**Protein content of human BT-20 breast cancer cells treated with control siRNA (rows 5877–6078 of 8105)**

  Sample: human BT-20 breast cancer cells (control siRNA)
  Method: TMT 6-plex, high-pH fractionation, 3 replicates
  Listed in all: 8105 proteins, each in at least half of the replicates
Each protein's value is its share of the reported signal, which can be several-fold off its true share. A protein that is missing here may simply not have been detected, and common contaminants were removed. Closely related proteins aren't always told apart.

| rank | gene | protein name | abundance (ppm) |
| --- | --- | --- | --- |
| 5877 | PAN2 | PAN2-PAN3 deadenylation complex catalytic subunit PAN2 | 16 |
| 5878 | TXNDC11 | Thioredoxin domain-containing protein 11 | 16 |
| 5879 | BMAL1 | Basic helix-loop-helix ARNT-like protein 1 | 16 |
| 5880 | RESF1 | Retroelement silencing factor 1 | 16 |
| 5881 | UNC119B | Protein unc-119 homolog B | 16 |
| 5882 | INPP5A | Inositol polyphosphate-5-phosphatase A | 16 |
| 5883 | MRM2 | rRNA methyltransferase 2, mitochondrial | 16 |
| 5884 | LYRM2 | LYR motif-containing protein 2 | 16 |
| 5885 | POLE4 | DNA polymerase epsilon subunit 4 | 16 |
| 5886 | DAP | Death-associated protein 1 | 16 |
| 5887 | ATF7 | Cyclic AMP-dependent transcription factor ATF-7 | 16 |
| 5888 | CLIC6 | Chloride intracellular channel protein 6 | 16 |
| 5889 | CRTC2 | CREB-regulated transcription coactivator 2 | 16 |
| 5890 | MALSU1 | Mitochondrial assembly of ribosomal large subunit protein 1 | 16 |
| 5891 | TCAF1 | TRPM8 channel-associated factor 1 | 16 |
| 5892 | NDUFA3 | NADH dehydrogenase [ubiquinone] 1 alpha subcomplex subunit 3 | 16 |
| 5893 | HSF1 | Heat shock factor protein 1 | 16 |
| 5894 | ZNF275 | Zinc finger protein 275 | 16 |
| 5895 | SDHC | Succinate dehydrogenase cytochrome b560 subunit, mitochondrial | 16 |
| 5896 | DDX60 | Probable ATP-dependent RNA helicase DDX60 | 15 |
| 5897 | CFAP97 | Cilia- and flagella-associated protein 97 | 15 |
| 5898 | SIRT3 | NAD-dependent protein deacetylase sirtuin-3, mitochondrial | 15 |
| 5899 | PDSS1 | All trans-polyprenyl-diphosphate synthase PDSS1 | 15 |
| 5900 | FLVCR1 | Choline/ethanolamine transporter FLVCR1 | 15 |
| 5901 | TARBP2 | RISC-loading complex subunit TARBP2 | 15 |
| 5902 | TBP | TATA-box-binding protein | 15 |
| 5903 | AHDC1 | Transcription factor Gibbin | 15 |
| 5904 | BTBD2 | BTB/POZ domain-containing protein 2 | 15 |
| 5905 | MSX2 | Homeobox protein MSX-2 | 15 |
| 5906 | MRPL51 | Large ribosomal subunit protein mL51 | 15 |
| 5907 | CCDC25 | Coiled-coil domain-containing protein 25 | 15 |
| 5908 | DNPH1 | 2'-deoxynucleoside 5'-phosphate N-hydrolase 1 | 15 |
| 5909 | ZKSCAN1 | Zinc finger protein with KRAB and SCAN domains 1 | 15 |
| 5910 | PEX26 | Peroxisome assembly protein 26 | 15 |
| 5911 | SLC5A6 | Sodium-dependent multivitamin transporter | 15 |
| 5912 | RBSN | Rabenosyn-5 | 15 |
| 5913 | SSH2 | Protein phosphatase Slingshot homolog 2 | 15 |
| 5914 | MGST2 | Microsomal glutathione S-transferase 2 | 15 |
| 5915 | AARSD1 | Alanyl-tRNA editing protein Aarsd1 | 15 |
| 5916 | PEX16 | Peroxisomal membrane protein PEX16 | 15 |
| 5917 | ADCK1 | AarF domain-containing protein kinase 1 | 15 |
| 5918 | KLHL7 | Kelch-like protein 7 | 15 |
| 5919 | CCHCR1 | Coiled-coil alpha-helical rod protein 1 | 15 |
| 5920 | RGPD8 | RANBP2-like and GRIP domain-containing protein 8 | 15 |
| 5921 | NSMCE4A | Non-structural maintenance of chromosomes element 4 homolog A | 15 |
| 5922 | FBXL20 | F-box and leucine-rich repeat protein 20, isoform CRA_a | 15 |
| 5923 | BLOC1S4 | Biogenesis of lysosome-related organelles complex 1 subunit 4 | 15 |
| 5924 | AP3S1 | AP-3 complex subunit sigma-1 | 15 |
| 5925 | CYBRD1 | Plasma membrane ascorbate-dependent reductase CYBRD1 | 15 |
| 5926 | DUSP11 | RNA/RNP complex-1-interacting phosphatase | 15 |
| 5927 | BOK | Bcl-2-related ovarian killer protein | 15 |
| 5928 | CCNL1 | Cyclin-L1 | 15 |
| 5929 | CDCA5 | Sororin | 15 |
| 5930 | MFSD6 | Major facilitator superfamily domain-containing protein 6 | 15 |
| 5931 | ZFP37 | Zinc finger protein 37 homolog | 15 |
| 5932 | ABCA12 | Glucosylceramide transporter ABCA12 | 15 |
| 5933 | ELF2 | ETS-related transcription factor Elf-2 | 15 |
| 5934 | PPP2CB | Serine/threonine-protein phosphatase 2A catalytic subunit beta isoform | 15 |
| 5935 | CNOT8 | CCR4-NOT transcription complex subunit 8 | 15 |
| 5936 | GLT8D1 | Glycosyltransferase 8 domain-containing protein 1 | 15 |
| 5937 | HDAC7 | Histone deacetylase | 15 |
| 5938 | PICK1 | PRKCA-binding protein | 15 |
| 5939 | TFB1M | Dimethyladenosine transferase 1, mitochondrial | 15 |
| 5940 | ST7 | Suppressor of tumorigenicity 7 protein | 15 |
| 5941 | ERCC4 | DNA repair endonuclease XPF | 15 |
| 5942 | CTDSPL | CTD small phosphatase-like protein | 15 |
| 5943 | RPE | Ribulose-phosphate 3-epimerase | 15 |
| 5944 | MTFMT | Methionyl-tRNA formyltransferase, mitochondrial | 15 |
| 5945 | CTSV | Cathepsin L2 | 15 |
| 5946 | ADSS1 | Adenylosuccinate synthetase isozyme 1 | 15 |
| 5947 | TAX1BP3 | Tax1-binding protein 3 | 15 |
| 5948 | TYK2 | Non-receptor tyrosine-protein kinase TYK2 | 15 |
| 5949 | CLK3 | Dual specificity protein kinase CLK3 | 15 |
| 5950 | DOCK1 | Dedicator of cytokinesis protein 1 | 15 |
| 5951 | JAK2 | Tyrosine-protein kinase JAK2 | 15 |
| 5952 | ARB2A | Cotranscriptional regulator ARB2A | 15 |
| 5953 | YIF1A | Protein YIF1A | 15 |
| 5954 | D2HGDH | D-2-hydroxyglutarate dehydrogenase, mitochondrial | 15 |
| 5955 | TNC | Tenascin | 15 |
| 5956 | IPO13 | Importin-13 | 15 |
| 5957 | MT-ATP8 | ATP synthase F(0) complex subunit 8 | 15 |
| 5958 | METTL18 | Histidine protein methyltransferase 1 homolog | 15 |
| 5959 | CEACAM6 | Cell adhesion molecule CEACAM6 | 15 |
| 5960 | TNIP1 | TNFAIP3-interacting protein 1 | 15 |
| 5961 | WDTC1 | WD and tetratricopeptide repeats protein 1 | 15 |
| 5962 | TMEM161B | Transmembrane protein 161B | 15 |
| 5963 | WDR24 | GATOR2 complex protein WDR24 | 15 |
| 5964 | RHOD | Rho-related GTP-binding protein RhoD | 15 |
| 5965 | B3GALT6 | Beta-1,3-galactosyltransferase 6 | 15 |
| 5966 | SLC25A14 | Brain mitochondrial carrier protein 1 | 15 |
| 5967 | ACD | Adrenocortical dysplasia protein homolog | 15 |
| 5968 | GFOD1 | Glucose-fructose oxidoreductase domain-containing protein 1 | 15 |
| 5969 | CSNK1D | Casein kinase I isoform delta | 15 |
| 5970 | PARS2 | Probable proline--tRNA ligase, mitochondrial | 15 |
| 5971 | FAM73A | Protein FAM73A | 15 |
| 5972 | SLC39A6 | Zinc transporter ZIP6 | 15 |
| 5973 | SLC25A44 | Solute carrier family 25 member 44 | 15 |
| 5974 | CDC25C | M-phase inducer phosphatase 3 | 15 |
| 5975 | GLIPR2 | Golgi-associated plant pathogenesis-related protein 1 | 15 |
| 5976 | TSPAN14 | Tetraspanin-14 | 15 |
| 5977 | KEAP1 | Kelch-like ECH-associated protein 1 | 15 |
| 5978 | ZNRF2 | E3 ubiquitin-protein ligase ZNRF2 | 15 |
| 5979 | NUDCD2 | NudC domain-containing protein 2 | 15 |
| 5980 | PPM1F | Protein phosphatase 1F | 15 |
| 5981 | TTI2 | TELO2-interacting protein 2 | 15 |
| 5982 | TRPC4AP | Short transient receptor potential channel 4-associated protein | 15 |
| 5983 | HINT3 | Adenosine 5'-monophosphoramidase HINT3 | 15 |
| 5984 | BABAM2 | BRISC and BRCA1-A complex member 2 | 15 |
| 5985 | TMEM39B | Transmembrane protein 39B | 15 |
| 5986 | C1orf43 | Protein C1orf43 | 15 |
| 5987 | PRKAB1 | 5'-AMP-activated protein kinase subunit beta-1 | 15 |
| 5988 | C18orf32 | UPF0729 protein C18orf32 | 15 |
| 5989 | P4HTM | Transmembrane prolyl 4-hydroxylase | 15 |
| 5990 | RIOK1 | Serine/threonine-protein kinase RIO1 | 15 |
| 5991 | BICRA | BRD4-interacting chromatin-remodeling complex-associated protein | 15 |
| 5992 | RIOK3 | Serine/threonine-protein kinase RIO3 | 15 |
| 5993 | SREK1IP1 | Protein SREK1IP1 | 15 |
| 5994 | IPO11 | Importin-11 | 15 |
| 5995 | TTC5 | Tetratricopeptide repeat protein 5 | 15 |
| 5996 | ECD | Protein ecdysoneless homolog | 15 |
| 5997 | BCAS1 | Breast carcinoma-amplified sequence 1 | 15 |
| 5998 | DCLRE1B | 5' exonuclease Apollo | 15 |
| 5999 | CDK17 | Cyclin-dependent kinase 17 | 15 |
| 6000 | RAD51 | DNA repair protein RAD51 homolog 1 | 15 |
| 6001 | ZBTB40 | Zinc finger and BTB domain-containing protein 40 | 15 |
| 6002 | UQCC6 | Ubiquinol-cytochrome c reductase complex assembly factor 6 | 15 |
| 6003 | ELOVL5 | Very long chain fatty acid elongase 5 | 14 |
| 6004 | CBX6 | Chromobox protein homolog 6 | 14 |
| 6005 | MAX | Protein max | 14 |
| 6006 | SCRN2 | Secernin-2 | 14 |
| 6007 | TLE5 | TLE family member 5 | 14 |
| 6008 | BCOR | BCL-6 corepressor | 14 |
| 6009 | HEXIM2 | Protein HEXIM2 | 14 |
| 6010 | NOS1AP | Carboxyl-terminal PDZ ligand of neuronal nitric oxide synthase protein | 14 |
| 6011 | KLF5 | Krueppel-like factor 5 | 14 |
| 6012 | RNF10 | E3 ubiquitin-protein ligase RNF10 | 14 |
| 6013 | BORCS5 | BLOC-1-related complex subunit 5 | 14 |
| 6014 | SLC35F6 | Solute carrier family 35 member F6 | 14 |
| 6015 | ANAPC10 | Anaphase-promoting complex subunit 10 | 14 |
| 6016 | CWC25 | Pre-mRNA-splicing factor CWC25 homolog | 14 |
| 6017 | PRKAR2B | cAMP-dependent protein kinase type II-beta regulatory subunit | 14 |
| 6018 | ZSCAN21 | Zinc finger and SCAN domain-containing protein 21 | 14 |
| 6019 | KLK5 | Kallikrein-5 | 14 |
| 6020 | RMI2 | RecQ-mediated genome instability protein 2 | 14 |
| 6021 | MND1 | Meiotic nuclear division protein 1 homolog | 14 |
| 6022 | RARG | Retinoic acid receptor gamma | 14 |
| 6023 | CYB5R2 | NADH-cytochrome b5 reductase 2 | 14 |
| 6024 | FBXL17 | F-box/LRR-repeat protein 17 | 14 |
| 6025 | USP33 | Ubiquitin carboxyl-terminal hydrolase 33 | 14 |
| 6026 | GTPBP3 | 5-taurinomethyluridine-[tRNA] synthase subunit GTPB3, mitochondrial | 14 |
| 6027 | AKT1S1 | Proline-rich AKT1 substrate 1 | 14 |
| 6028 | A2ML1 | Alpha-2-macroglobulin-like protein 1 | 14 |
| 6029 | RNF6 | E3 ubiquitin-protein ligase RNF6 | 14 |
| 6030 | DENND6A | Protein DENND6A | 14 |
| 6031 | FAM118B | Protein FAM118B | 14 |
| 6032 | PATZ1 | POZ-, AT hook-, and zinc finger-containing protein 1 | 14 |
| 6033 | WBP2 | WW domain-binding protein 2 | 14 |
| 6034 | PDXP | Chronophin | 14 |
| 6035 | UBE2E1 | Ubiquitin-conjugating enzyme E2 E1 | 14 |
| 6036 | CLSPN | Claspin | 14 |
| 6037 | C1orf52 | UPF0690 protein C1orf52 | 14 |
| 6038 | SLC30A6 | Zinc transporter 6 | 14 |
| 6039 | CCP110 | Centriolar coiled-coil protein of 110 kDa | 14 |
| 6040 | TMEM167B | Protein kish-B | 14 |
| 6041 | TIMP2 | Metalloproteinase inhibitor 2 | 14 |
| 6042 | MCEE | Methylmalonyl-CoA epimerase, mitochondrial | 14 |
| 6043 | DDX11 | ATP-dependent DNA helicase DDX11 | 14 |
| 6044 | SDCBP2 | Syntenin-2 | 14 |
| 6045 | MRPL35 | Large ribosomal subunit protein bL35m | 14 |
| 6046 | TSR3 | 18S rRNA aminocarboxypropyltransferase | 14 |
| 6047 | TLE1 | Transducin-like enhancer protein 1 | 14 |
| 6048 | OGFOD3 | 2-oxoglutarate and iron-dependent oxygenase domain-containing protein 3 | 14 |
| 6049 | TFPT | TCF3 fusion partner | 14 |
| 6050 | THAP4 | Peroxynitrite isomerase THAP4 | 14 |
| 6051 | TSSC4 | U5 small nuclear ribonucleoprotein TSSC4 | 14 |
| 6052 | INPP5F | Phosphatidylinositide phosphatase SAC2 | 14 |
| 6053 | SAR1B | Small COPII coat GTPase SAR1B | 14 |
| 6054 | NDST1 | Bifunctional heparan sulfate N-deacetylase/N-sulfotransferase 1 | 14 |
| 6055 | CERS6 | Ceramide synthase 6 | 14 |
| 6056 | MRPL32 | Large ribosomal subunit protein bL32m | 14 |
| 6057 | COX18 | COX18 protein | 14 |
| 6058 | BUD23 | 18S rRNA (guanine-N(7))-methyltransferase | 14 |
| 6059 | DTNBP1 | Dysbindin | 14 |
| 6060 | GCFC2 | Intron Large complex component GCFC2 | 14 |
| 6061 | PRR5-ARHGAP8 | Protein PRR5-ARHGAP8 | 14 |
| 6062 | PLEKHO2 | Pleckstrin homology domain-containing family O member 2 | 14 |
| 6063 | ORC1 | Origin recognition complex subunit 1 | 14 |
| 6064 | AGAP3 | Arf-GAP with GTPase, ANK repeat and PH domain-containing protein 3 | 14 |
| 6065 | GCA | Grancalcin | 14 |
| 6066 | USP30 | Ubiquitin carboxyl-terminal hydrolase 30 | 14 |
| 6067 | ZFYVE1 | Zinc finger FYVE domain-containing protein 1 | 14 |
| 6068 | ERF | ETS domain-containing transcription factor ERF | 14 |
| 6069 | MPG | DNA-3-methyladenine glycosylase | 14 |
| 6070 | PCLAF | PCNA-associated factor | 14 |
| 6071 | ACBD7 | Acyl-CoA-binding domain-containing protein 7 | 14 |
| 6072 | SYNGR1 | Synaptogyrin-1 | 14 |
| 6073 | KLHL26 | Kelch-like protein 26 | 14 |
| 6074 | DCUN1D3 | DCN1-like protein 3 | 14 |
| 6075 | CEP41 | Centrosomal protein of 41 kDa | 14 |
| 6076 | NME6 | Nucleoside diphosphate kinase 6 | 14 |
| 6077 | RBM41 | RNA-binding protein 41 | 14 |
| 6078 | CERS5 | Ceramide synthase 5 | 14 |